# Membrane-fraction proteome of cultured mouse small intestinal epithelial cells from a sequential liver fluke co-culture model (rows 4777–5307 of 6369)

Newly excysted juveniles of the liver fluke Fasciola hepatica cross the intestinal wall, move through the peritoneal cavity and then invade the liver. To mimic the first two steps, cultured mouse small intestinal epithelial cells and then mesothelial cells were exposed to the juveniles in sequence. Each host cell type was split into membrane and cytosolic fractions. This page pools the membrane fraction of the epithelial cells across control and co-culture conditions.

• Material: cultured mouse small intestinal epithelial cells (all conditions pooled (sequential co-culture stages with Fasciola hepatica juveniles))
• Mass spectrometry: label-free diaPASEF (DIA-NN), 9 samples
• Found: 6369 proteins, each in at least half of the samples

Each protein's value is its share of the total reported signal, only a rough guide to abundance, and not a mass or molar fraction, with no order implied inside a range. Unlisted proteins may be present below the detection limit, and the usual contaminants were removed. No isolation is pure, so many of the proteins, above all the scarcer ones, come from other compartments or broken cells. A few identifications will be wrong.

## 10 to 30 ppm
Gene,Protein name
2410002F23Rik,RIKEN cDNA 2410002F23 gene
9930111J21Rik2,RIKEN cDNA 9930111J21 gene 2
Acap2,"Arf-GAP with coiled-coil, ANK repeat and PH domain-containing protein 2"
Aco1,Cytoplasmic aconitate hydratase
Acp3,Prostatic acid phosphatase
Actg1,"Actin, cytoplasmic 2"
Ada,Adenosine deaminase
Adar,Double-stranded RNA-specific adenosine deaminase
Adgrl4,Adhesion G protein-coupled receptor L4
Adi1,Acireductone dioxygenase
Agfg2,Arf-GAP domain and FG repeat-containing protein 2
Agl,Glycogen debranching enzyme
Ahsa2,Activator of 90 kDa heat shock protein ATPase homolog 2
Akap8l,A-kinase anchor protein 8-like
Alg13,UDP-N-acetylglucosamine transferase subunit ALG13
Alkbh5,RNA demethylase ALKBH5
Als2cl,ALS2 C-terminal-like protein
Amdhd2,N-acetylglucosamine-6-phosphate deacetylase
Anapc7,Anaphase-promoting complex subunit 7
Angel2,Protein angel homolog 2
Ankib1,Ankyrin repeat and IBR domain-containing protein 1
Ankmy2,Ankyrin repeat and MYND domain-containing protein 2
Ankrd13a,Ankyrin repeat domain-containing protein 13A
Ankzf1,tRNA endonuclease ANKZF1
Ap3s1,AP-3 complex subunit sigma-1
Ap3s2,AP-3 complex subunit sigma-2
Apaf1,Apoptotic protease-activating factor 1
Apip,Methylthioribulose-1-phosphate dehydratase
Appl1,DCC-interacting protein 13-alpha
Arf1,ADP-ribosylation factor 1
Arhgap21,Rho GTPase-activating protein 21
Arhgap27,Rho GTPase-activating protein 27
Arhgef11,Rho guanine nucleotide exchange factor 11
Arid4a,AT-rich interactive domain-containing protein 4A
Arid4b,AT-rich interactive domain-containing protein 4B
Arl6,ADP-ribosylation factor-like protein 6
Aspscr1,Tether containing UBX domain for GLUT4
Atad2,ATPase family AAA domain-containing protein 2
Atf6,Cyclic AMP-dependent transcription factor ATF-6 alpha
Atg3,Ubiquitin-like-conjugating enzyme ATG3
Atp2b4,Plasma membrane calcium-transporting ATPase 4
Atr,Serine/threonine-protein kinase ATR
Axl,Tyrosine-protein kinase receptor UFO
Baz1a,Bromodomain adjacent to zinc finger domain protein 1A
Bcas3,BCAS3 microtubule associated cell migration factor
Bfar,Bifunctional apoptosis regulator
Bin3,Bridging integrator 3
Bloc1s4,Biogenesis of lysosome-related organelles complex 1 subunit 4
Bltp2,Bridge-like lipid transfer protein family member 2
Blzf1,Golgin-45
Bmpr2,Bone morphogenetic protein receptor type-2
Bnip2,BCL2/adenovirus E1B 19 kDa protein-interacting protein 2
Brcc3,Lys-63-specific deubiquitinase BRCC36
Brd1,Bromodomain-containing protein 1
Brd3,Bromodomain-containing protein 3
Brd8,Bromodomain-containing protein 8
Brwd1,Bromodomain and WD repeat-containing protein 1
Btaf1,B-TFIID TATA-box binding protein associated factor 1
Btbd2,BTB domain containing 2
C1galt1c1,C1GALT1-specific chaperone 1
Caap1,Caspase activity and apoptosis inhibitor 1
Carmil1,F-actin-uncapping protein LRRC16A
Caskin2,Caskin-2
Cbl,E3 ubiquitin-protein ligase CBL
Cc2d1b,Coiled-coil and C2 domain-containing protein 1B
Ccdc126,Coiled-coil domain-containing protein 126
Ccdc25,Coiled-coil domain-containing protein 25
Ccdc88a,Girdin
Ccnh,Cyclin-H
Cdc27,Cell division cycle protein 27 homolog
Cdca8,Borealin
Cdh3,Cadherin-3
Cdk19,Cyclin-dependent kinase 19
Cdk5rap1,Mitochondrial tRNA methylthiotransferase CDK5RAP1
Cdkn2aip,CDKN2A-interacting protein
Cenpv,Centromere protein V
Cert1,Ceramide transfer protein
Chmp2b,Charged multivesicular body protein 2b
Chmp7,Charged multivesicular body protein 7
Ciao1,Probable cytosolic iron-sulfur protein assembly protein CIAO1
Cib1,Calcium and integrin-binding protein 1
Cisd3,"CDGSH iron-sulfur domain-containing protein 3, mitochondrial"
Cit,Citron Rho-interacting kinase
Ciz1,CDKN1A interacting zinc finger protein 1
Ckap2,Cytoskeleton-associated protein 2
Cldn15,Claudin-15
Clec16a,Protein CLEC16A
Cln8,Protein CLN8
Clns1a,Methylosome subunit pICln
Clu,Clusterin
Cnep1r1,Nuclear envelope phosphatase-regulatory subunit 1
Cnih1,Protein cornichon homolog 1
Cnot11,CCR4-NOT transcription complex subunit 11
Cnot6l,CCR4-NOT transcription complex subunit 6-like
Coa8,Cytochrome c oxidase assembly factor 8
Cops7b,COP9 signalosome complex subunit 7b
Cp,Ceruloplasmin
Cracr2b,EF-hand calcium-binding domain-containing protein 4A
Crls1,Cardiolipin synthase (CMP-forming)
Cryzl1,Quinone oxidoreductase-like protein 1
Csad,Cysteine sulfinic acid decarboxylase
Csnk1g3,Casein kinase I isoform gamma-3
Ctdp1,RNA polymerase II subunit A C-terminal domain phosphatase
Ctso,Cathepsin O
Custos,Protein CUSTOS
Cwc25,Pre-mRNA-splicing factor CWC25 homolog
Cyp1a1,Cytochrome P450 1A1
Cyp3a16,Cytochrome P450 3A16
Cyp4f16,Cytochrome P450 CYP4F16
Dchs1,Protocadherin-16
Dcp2,m7GpppN-mRNA hydrolase
Dcps,m7GpppX diphosphatase
Ddhd2,Triacylglycerol hydrolase DDHD2
Ddi2,Protein DDI1 homolog 2
Ddx51,ATP-dependent RNA helicase DDX51
Def6,Differentially expressed in FDCP 6
Dera,Deoxyribose-phosphate aldolase
Dgcr2,Integral membrane protein DGCR2/IDD
Dicer1,Endoribonuclease Dicer
Dipk2a,Divergent protein kinase domain 2A
Dnajb4,DnaJ homolog subfamily B member 4
Dnajc25,DnaJ homolog subfamily C member 25
Dnajc9,DnaJ homolog subfamily C member 9
Dnmbp,Dynamin-binding protein
Dok1,Docking protein 1
Dpcd,Protein DPCD
Dph5,Diphthine methyl ester synthase
Drosha,Ribonuclease 3
Eepd1,Endonuclease/exonuclease/phosphatase family domain-containing protein 1
Efnb1,Ephrin-B1
Eif4e2,Eukaryotic translation initiation factor 4E type 2
Eipr1,EARP and GARP complex-interacting protein 1
Eml3,Echinoderm microtubule-associated protein-like 3
Endog,"Endonuclease G, mitochondrial"
Erbb2,Receptor tyrosine-protein kinase erbB-2
Erg,Transcriptional regulator ERG
Exd2,Exonuclease 3'-5' domain-containing protein 2
Eya3,Protein phosphatase EYA3
F8,Coagulation factor VIII
Fabp4,"Fatty acid-binding protein, adipocyte"
Fam107b,Protein FAM107B
Fam241a,Uncharacterized protein FAM241A
Fbxo22,F-box only protein 22
Fbxo38,F-box only protein 38
Fcho2,F-BAR domain only protein 2
Fech,"Ferrochelatase, mitochondrial"
Flot1,Flotillin-1
Flt1,Vascular endothelial growth factor receptor 1
Fnbp1l,Formin-binding protein 1-like
Fosl1,Fos-related antigen 1
Frs2,Fibroblast growth factor receptor substrate 2
Fuca2,Plasma alpha-L-fucosidase
Fut8,"Alpha-(1,6)-fucosyltransferase"
Gatd1,Glutamine amidotransferase-like class 1 domain-containing protein 1
Gclc,Glutamate--cysteine ligase catalytic subunit
Gemin4,Gem (Nuclear organelle) associated protein 4
Gfod1,Glucose-fructose oxidoreductase domain-containing protein 1
Gfod2,Glucose-fructose oxidoreductase domain-containing protein 2
Ggt1,Glutathione hydrolase 1 proenzyme
Gle1,mRNA export factor GLE1
Glrx2,"Glutaredoxin-2, mitochondrial"
Gmppa,Mannose-1-phosphate guanylyltransferase regulatory subunit alpha
Gnpda2,Glucosamine-6-phosphate deaminase 2
Gnptab,N-acetylglucosamine-1-phosphotransferase subunits alpha/beta
Gnptg,N-acetylglucosamine-1-phosphotransferase subunit gamma
Gpatch1,G patch domain-containing protein 1
Gphn,Gephyrin
Gpr39,G-protein coupled receptor 39
Gpr89,Golgi pH regulator
Gprc5b,G-protein coupled receptor family C group 5 member B
Gsk3a,Glycogen synthase kinase-3 alpha
Gss,Glutathione synthetase
Gsta3,Glutathione S-transferase A3
Gtf3c4,General transcription factor 3C polypeptide 4
H1f10,"H1 histone family, member X"
H2-K1,"H-2 class I histocompatibility antigen, K-B alpha chain"
H2-T24,"Histocompatibility 2, T region locus 24"
Hat1,Histone acetyltransferase type B catalytic subunit
Hbegf,Proheparin-binding EGF-like growth factor
Helz2,3'-5' exoribonuclease HELZ2
Hsd17b8,(3R)-3-hydroxyacyl-CoA dehydrogenase
Hvcn1,Voltage-gated hydrogen channel 1
Ifi204,Interferon-activable protein 204
Ifnar2,Interferon alpha/beta receptor 2
Ifrd2,Interferon-related developmental regulator 2
Igbp1,Immunoglobulin-binding protein 1
Igtp,Immunity-related GTPase family M protein 3
Ikbkb,Inhibitor of nuclear factor kappa-B kinase subunit beta
Ikbkg,NF-kappa-B essential modulator
Inpp5b,"Type II inositol 1,4,5-trisphosphate 5-phosphatase"
Iqsec1,IQ motif and SEC7 domain-containing protein 1
Irgm2/Igtp,Immunity-related GTPase family M protein 2
Itga7,Integrin alpha-7
Itpa,Inosine triphosphate pyrophosphatase
Jund,Transcription factor JunD
Kank1,KN motif and ankyrin repeat domains 1
Kat14,Cysteine-rich protein 2-binding protein
Kctd12b,Potassium channel tetramerisation domain containing 12b
Kctd17,Potassium channel tetramerisation domain containing 17
Kdm3b,Lysine-specific demethylase 3B
Kif16b,Kinesin-like protein KIF16B
Kif1c,Kinesin-like protein KIF1C
Kif20a,Kinesin-like protein KIF20A
Kifbp,KIF-binding protein
Kmt2d,Histone-lysine N-methyltransferase 2D
Kti12,Protein KTI12 homolog
Lancl1,Glutathione S-transferase LANCL1
Lemd3,Inner nuclear membrane protein Man1
Lipt1,"Lipoyl amidotransferase LIPT1, mitochondrial"
Lipt2,"Octanoyl-[acyl-carrier-protein]:protein N-octanoyltransferase LIPT2, mitochondrial"
Lmtk2,Serine/threonine-protein kinase LMTK2
Lpar6,Lysophosphatidic acid receptor 6
Lrrc41,Leucine-rich repeat-containing protein 41
Lrrc58,Leucine-rich repeat-containing protein 58
Lsm14b,Protein LSM14 homolog B
Ltbp1,Latent-transforming growth factor beta-binding protein 1
Lxn,Latexin
Lyrm7,Complex III assembly factor LYRM7
Lztfl1,Leucine zipper transcription factor-like protein 1
Magi3,"Membrane-associated guanylate kinase, WW and PDZ domain-containing protein 3"
Man2c1,Alpha-mannosidase 2C1
Map2k4,Dual specificity mitogen-activated protein kinase kinase 4
Mapk12,Mitogen-activated protein kinase 12
Mapk8,Mitogen-activated protein kinase 8
Mapre3,Microtubule-associated protein RP/EB family member 3
Mblac2,Acyl-coenzyme A thioesterase MBLAC2
Mcee,"Methylmalonyl-CoA epimerase, mitochondrial"
Mcur1,Mitochondrial calcium uniporter regulator 1
Mdc1,Mediator of DNA damage checkpoint protein 1
Meaf6,Chromatin modification-related protein MEAF6
Meak7,MTOR-associated protein MEAK7
Mecp2,Methyl-CpG-binding protein 2
Med25,Mediator of RNA polymerase II transcription subunit 25
Med27,Mediator of RNA polymerase II transcription subunit 27
Mertk,Tyrosine-protein kinase Mer
Metap1d,"Methionine aminopeptidase 1D, mitochondrial"
Metap2,Methionine aminopeptidase 2
Mettl13,eEF1A lysine and N-terminal methyltransferase
Mettl8,"tRNA N(3)-cytidine methyltransferase METTL8, mitochondrial"
Mex3d,RNA-binding protein MEX3D
Mfsd3,Major facilitator superfamily domain-containing protein 3
Mief1,Mitochondrial dynamics protein MID51
Mindy1,Ubiquitin carboxyl-terminal hydrolase MINDY-1
Mios,GATOR2 complex protein MIOS
Mkrn2,E3 ubiquitin-protein ligase makorin-2
Mlf2,Myeloid leukemia factor 2
Mmtag2,Multiple myeloma tumor-associated protein 2 homolog
Mnat1,CDK-activating kinase assembly factor MAT1
Mon1b,Vacuolar fusion protein MON1 homolog B
Morc3,MORC family CW-type zinc finger protein 3
Mphosph6,M-phase phosphoprotein 6
Mpv17l2,Mpv17-like protein 2
Mrm2,"rRNA methyltransferase 2, mitochondrial"
Mrpl54,Large ribosomal subunit protein mL54
Msto1,Protein misato homolog 1
Mtg2,Mitochondrial ribosome-associated GTPase 2
Mtmr1,Phosphatidylinositol-3-phosphate phosphatase MTMR1
Mtnd4,NADH-ubiquinone oxidoreductase chain 4
Mtrf1l,"Peptide chain release factor 1-like, mitochondrial"
Mvb12b,Multivesicular body subunit 12B
Mvd,Diphosphomevalonate decarboxylase
Myzap,Myocardial zonula adherens protein
N4bp3,NEDD4-binding protein 3
Naa30,N-alpha-acetyltransferase 30
Ncam1,Neural cell adhesion molecule 1
Ncaph2,Condensin-2 complex subunit H2
Nck2,Cytoplasmic protein NCK2
Nckipsd,NCK-interacting protein with SH3 domain
Ncoa4,Nuclear receptor coactivator 4
Ncor1,Nuclear receptor corepressor 1
Ndel1,Nuclear distribution protein nudE-like 1
Ndfip2,NEDD4 family-interacting protein 2
Ndufb1,NADH dehydrogenase [ubiquinone] 1 beta subcomplex subunit 1
Nedd1,Protein NEDD1
Nedd8,Ubiquitin-like protein NEDD8
Nelfe,Negative elongation factor E
Nepro,Nucleolus and neural progenitor protein
Nf2,Merlin
Nfic,Nuclear factor 1 C-type
Nfxl1,"Nuclear transcription factor, X-box binding-like 1"
Nfyb,Nuclear transcription factor Y subunit beta
Nlrx1,NLR family member X1
Nme6,Nucleoside diphosphate kinase 6
Nr2f2,COUP transcription factor 2
Nrros,Transforming growth factor beta activator LRRC33
Nt5c,"5'(3')-deoxyribonucleotidase, cytosolic type"
Nt5m,"5'(3')-deoxyribonucleotidase, mitochondrial"
Nub1,NEDD8 ultimate buster 1
Ormdl1,ORM1-like protein 1
Otud4,OTU domain-containing protein 4
Otud6b,Deubiquitinase OTUD6B
Oxnad1,Oxidoreductase NAD-binding domain-containing protein 1
Paat,ATPase PAAT
Pak3/Pak2,Serine/threonine-protein kinase PAK 3
Pan3,PAN2-PAN3 deadenylation complex subunit Pan3
Parp4,Protein mono-ADP-ribosyltransferase PARP4
Patz1,POZ (BTB) and AT hook-containing zinc finger 1
Pbrm1,Protein polybromo-1
Pcdhgb6,Protocadherin gamma B6
Pclaf,PCNA-associated factor
Pcnx3,Pecanex-like protein 3
Pdcd2,Programmed cell death protein 2
Pdcd4,Programmed cell death protein 4
Pde10a,"cAMP and cAMP-inhibited cGMP 3',5'-cyclic phosphodiesterase 10A"
Pde3b,"cGMP-inhibited 3',5'-cyclic phosphodiesterase 3B"
Pde8a,"High affinity cAMP-specific and IBMX-insensitive 3',5'-cyclic phosphodiesterase 8A"
Pdk2,"[Pyruvate dehydrogenase (acetyl-transferring)] kinase isozyme 2, mitochondrial"
Pdss1,All trans-polyprenyl-diphosphate synthase PDSS1
Pea15,Astrocytic phosphoprotein PEA-15
Peds1,Plasmanylethanolamine desaturase 1
Pepd,Xaa-Pro dipeptidase
Pex1,Peroxisomal ATPase PEX1
Pex26,Peroxisome assembly protein 26
Pex6,Peroxisomal ATPase PEX6
Phaf1,Phagosome assembly factor 1
Phc3,Polyhomeotic-like protein 3
Phf23,PHD finger protein 23
Phyh,"Phytanoyl-CoA dioxygenase, peroxisomal"
Pikfyve,1-phosphatidylinositol 3-phosphate 5-kinase
Pir,Pirin
Pkn3,Serine/threonine-protein kinase N3
Plcb4,"1-phosphatidylinositol 4,5-bisphosphate phosphodiesterase"
Plcd1,"1-phosphatidylinositol 4,5-bisphosphate phosphodiesterase delta-1"
Plk1,Serine/threonine-protein kinase PLK1
Plpp6,Polyisoprenoid diphosphate/phosphate phosphohydrolase PLPP6
Pls1,Plastin-1
Pnisr,Arginine/serine-rich protein PNISR
Pnkp,Bifunctional polynucleotide phosphatase/kinase
Polb,DNA polymerase beta
Polg,DNA polymerase subunit gamma-1
Polr3c,DNA-directed RNA polymerase III subunit RPC3
Polr3d,DNA-directed RNA polymerase III subunit RPC4
Pomt1,Protein O-mannosyl-transferase 1
Pomt2,Protein O-mannosyl-transferase 2
Ppip5k2,Inositol hexakisphosphate and diphosphoinositol-pentakisphosphate kinase 2
Ppp4r1,Serine/threonine-protein phosphatase 4 regulatory subunit 1
Ppp4r3b,Serine/threonine-protein phosphatase 4 regulatory subunit 3B
Prag1,Inactive tyrosine-protein kinase PRAG1
Prcc,Papillary Renal Cell carcinoma (Translocation-associated)
Prdm10,PR domain zinc finger protein 10
Prelid3b,PRELI domain containing protein 3B
Prrc2b,Protein PRRC2B
Prss23,Serine protease 23
Prxl2c,Peroxiredoxin-like 2C
Psmg1,Proteasome assembly chaperone 1
Psmg2,Proteasome assembly chaperone 2
Ptgis,Prostacyclin synthase
Ptms,Parathymosin
Ptpn14,Tyrosine-protein phosphatase non-receptor type 14
Ptprg,Receptor-type tyrosine-protein phosphatase gamma
Q3TQI7,Splicing factor C9orf78 homolog
Q9CRC3,UPF0235 protein C15orf40 homolog
Q9D7E4,UPF0449 protein C19orf25 homolog
Qtrt2,Queuine tRNA-ribosyltransferase accessory subunit 2
R3hdm1,R3H domain containing 1
Rab6b,Ras-related protein Rab-6B
Rab7b,Ras-related protein Rab-7b
Rabggta,Geranylgeranyl transferase type-2 subunit alpha
Ralbp1,RalA-binding protein 1
Ranbp6,Ran-binding protein 6
Rapgef5,Rap guanine nucleotide exchange factor 5
Rbm12b2,RNA-binding protein 12B-B
Rcbtb1,RCC1 and BTB domain-containing protein 1
Rdh13,Retinol dehydrogenase 13
Rfx1,MHC class II regulatory factor RFX1
Rictor,Rapamycin-insensitive companion of mTOR
Rilpl1,RILP-like protein 1
Rin3,Ras and Rab interactor 3
Riok3,Serine/threonine-protein kinase RIO3
Rmnd5a,E3 ubiquitin-protein ligase RMND5A
Rnaseh2a,Ribonuclease H2 subunit A
Rnf20,E3 ubiquitin-protein ligase BRE1A
Rnf214,RING finger protein 214
Rnft1,E3 ubiquitin-protein ligase RNFT1
RO60,RNA-binding protein Ro60
Rock1,Rho-associated protein kinase 1
Rps19bp1,Active regulator of SIRT1
Rps6ka3,Ribosomal protein S6 kinase alpha-3
Rpusd3,Mitochondrial mRNA pseudouridine synthase Rpusd3
Rrp8,Ribosomal RNA-processing protein 8
Rsf1,Remodeling and spacing factor 1
Rtf1,RNA polymerase-associated protein RTF1 homolog
Rufy2,RUN and FYVE domain-containing protein 2
Rxylt1,Ribitol-5-phosphate xylosyltransferase 1
S100a16,Protein S100-A16
Saal1,Protein SAAL1
Scaf4,SR-related and CTD-associated factor 4
Sdc4,Syndecan-4
Sdcbp2,Syntenin-2
Secisbp2l,Selenocysteine insertion sequence-binding protein 2-like
Selenok,Selenoprotein K
Septin5,Septin-5
Setd2,Histone-lysine N-methyltransferase SETD2
Sfr1,Swi5-dependent recombination DNA repair protein 1 homolog
Sgcd,Delta-sarcoglycan
Sgsh,Heparan N-sulfatase
Sh2d5,SH2 domain-containing protein 5
Sin3b,Paired amphipathic helix protein Sin3b
Slc12a6,Solute carrier family 12 member 6
Slc25a19,Mitochondrial thiamine pyrophosphate carrier
Slc25a39,Mitochondrial glutathione transporter SLC25A39
Slc26a11,Sodium-independent sulfate anion transporter
Slc30a4,Probable proton-coupled zinc antiporter SLC30A4
Slc35b3,Adenosine 3'-phospho 5'-phosphosulfate transporter 2
Slc36a1,Proton-coupled amino acid transporter 1
Slc36a4,Neutral amino acid uniporter 4
Slc39a14,Metal cation symporter ZIP14
Slc39a6,Zinc transporter ZIP6
Slc6a9,Sodium- and chloride-dependent glycine transporter 1
Slco3a1,Solute carrier organic anion transporter family member 3A1
Slfn5,Schlafen family member 5
Slu7,Pre-mRNA-splicing factor SLU7
Smap2,Stromal membrane-associated protein 2
Smg8,Nonsense-mediated mRNA decay factor SMG8
Smim20,Small integral membrane protein 20
Smo,Protein smoothened
Snx13,Sorting nexin-13
Snx14,Sorting nexin-14
Snx30,Sorting nexin-30
Spen,Msx2-interacting protein
Spindoc,Spindlin interactor and repressor of chromatin-binding protein
Spout1,28S rRNA (uridine-N(3))-methyltransferase
Srp19,Signal recognition particle 19 kDa protein
St3gal4,"CMP-N-acetylneuraminate-beta-galactosamide-alpha-2,3-sialyltransferase 4"
St7,Suppressor of tumorigenicity 7 protein
Stat2,Signal transducer and activator of transcription 2
Stk10,Serine/threonine-protein kinase 10
Stk38,Serine/threonine-protein kinase 38
Ston1,Stonin-1
Sts,Steryl-sulfatase
Synj1,Synaptojanin-1
Taf2,Transcription initiation factor TFIID subunit 2
Taf9,Transcription initiation factor TFIID subunit 9
Tapbpl,Tapasin-related protein
Tarbp2,RISC-loading complex subunit TARBP2
Tasor,Protein TASOR
Tbc1d17,TBC1 domain family member 17
Tbcd,Tubulin-specific chaperone D
Tcp11l1,T-complex protein 11-like protein 1
Tdrd3,Tudor domain-containing protein 3
Tead1,Transcriptional enhancer factor TEF-1
Tgfb2,Transforming growth factor beta-2 proprotein
Tgfbr1,TGF-beta receptor type-1
Tgs1,Trimethylguanosine synthase
Thg1l,Probable tRNA(His) guanylyltransferase
Timeless,Protein timeless homolog
Tk1,"Thymidine kinase, cytosolic"
Tlr3,Toll-like receptor 3
Tlr4,Toll-like receptor 4
Tm6sf1,Transmembrane 6 superfamily member 1
Tmem101,Transmembrane protein 101
Tmem131,Transmembrane protein 131
Tmem134,Transmembrane protein 134
Tmem186,Transmembrane protein 186
Tmem222,Transmembrane protein 222
Tmem231,Transmembrane protein 231
Tmem51,Transmembrane protein 51
Tmem67,Meckelin
Tmem97,Sigma intracellular receptor 2
Tnrc6a,Trinucleotide repeat-containing gene 6A protein
Top3b,DNA topoisomerase 3-beta-1
Tp53bp2,Apoptosis-stimulating of p53 protein 2
Tprg1l,Tumor protein p63-regulated gene 1-like protein
Traf7,E3 ubiquitin-protein ligase TRAF7
Trafd1,TRAF-type zinc finger domain-containing protein 1
Trappc10,Trafficking protein particle complex subunit 10
Triap1,TP53-regulated inhibitor of apoptosis 1
Trim3,Tripartite motif-containing protein 3
Trim56,E3 ubiquitin-protein ligase TRIM56
Trim59,Tripartite motif-containing protein 59
Trip13,Pachytene checkpoint protein 2 homolog
Trip6,Thyroid receptor-interacting protein 6
Trmt112,Multifunctional methyltransferase subunit TRM112-like protein
Trmt2b,tRNA (uracil-5-)-methyltransferase homolog B
Trpm4,Transient receptor potential cation channel subfamily M member 4
Trub2,"Pseudouridylate synthase TRUB2, mitochondrial"
Tsr1,Pre-rRNA-processing protein TSR1 homolog
Tssc4,U5 small nuclear ribonucleoprotein TSSC4
Ttc19,"Tetratricopeptide repeat protein 19, mitochondrial"
Tubgcp4,Gamma-tubulin complex component 4
Tut1,Speckle targeted PIP5K1A-regulated poly(A) polymerase
Tut4,Terminal uridylyltransferase 4
Tut7,Terminal uridylyltransferase 7
Uaca,Uveal autoantigen with coiled-coil domains and ankyrin repeats
Uba5,Ubiquitin-like modifier-activating enzyme 5
Ube2e1,Ubiquitin-conjugating enzyme E2 E1
Ube2h,Ubiquitin-conjugating enzyme E2 H
Ube2j2,Ubiquitin-conjugating enzyme E2 J2
Ubqln4,Ubiquilin-4
Ubr2,E3 ubiquitin-protein ligase UBR2
Uchl4/Uchl3,Ubiquitin carboxyl-terminal hydrolase isozyme L4
Uevld,Ubiquitin-conjugating enzyme E2 variant 3
Uhrf1,E3 ubiquitin-protein ligase UHRF1
Ulk1,Serine/threonine-protein kinase ULK1
Unc119b,Protein unc-119 homolog B
Uqcc5,Ubiquinol-cytochrome c reductase complex assembly factor 5
Urb2,URB2 ribosome biogenesis 2 homolog (S. cerevisiae)
Usp24,Ubiquitin carboxyl-terminal hydrolase 24
Usp34,Ubiquitin carboxyl-terminal hydrolase 34
Usp4,Ubiquitin carboxyl-terminal hydrolase 4
Usp47,Ubiquitin carboxyl-terminal hydrolase 47
Uxt,Protein UXT
Vangl1,Vang-like protein 1
Vipas39,Spermatogenesis-defective protein 39 homolog
Vps13b,Intermembrane lipid transfer protein VPS13B
Vps53,Vacuolar protein sorting-associated protein 53 homolog
Wdfy3,WD repeat and FYVE domain-containing protein 3
Wdr6,tRNA (34-2'-O)-methyltransferase regulator WDR6
Wdr89,WD repeat-containing protein 89
Wdtc1,WD and tetratricopeptide repeats protein 1
Wrap53,Telomerase Cajal body protein 1
Wwtr1,WW domain-containing transcription regulator protein 1
Xpr1,Solute carrier family 53 member 1
Ythdf1,YTH domain-containing family protein 1
Zc3h7a,Zinc finger CCCH type containing 7 A
Zdhhc12,Palmitoyltransferase ZDHHC12
Zeb2,Zinc finger E-box-binding homeobox 2
Zfyve1,Zinc finger FYVE domain-containing protein 1
Zmiz1,Zinc finger MIZ domain-containing protein 1
Zmym2,Zinc finger MYM-type protein 2
Zmynd8,"Zinc finger, MYND-type containing 8"
Znf330,Zinc finger protein 330
Znf462,Zinc finger protein 462
Znf593,Zinc finger protein 593
Znf622,Cytoplasmic 60S subunit biogenesis factor ZNF622
Znf687,Zinc finger protein 687
Znf800,Zinc finger protein 800
Znhit3,Zinc finger HIT domain-containing protein 3
Zpr1,Zinc finger protein ZPR1
Zrsr2/Zrsr2-ps1,U2 small nuclear ribonucleoprotein auxiliary factor 35 kDa subunit-related protein 2
Zyg11b,Protein zyg-11 homolog B